## 5576349 phenylalanine--tRNA ligase, Aedes aegypti [Q17GX1]

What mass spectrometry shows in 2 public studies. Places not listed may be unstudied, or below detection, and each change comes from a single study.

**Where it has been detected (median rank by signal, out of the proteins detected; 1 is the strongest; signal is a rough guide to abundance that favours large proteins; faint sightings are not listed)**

midgut  no. 950 of 2900 (1 study)
testis (Aedes aegypti with Wolbachia pipientis)  no. 1200 of 2400 (1 study)

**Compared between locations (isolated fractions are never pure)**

Aedes aegypti | early embryo vs testis | 6.6× lower (n=3)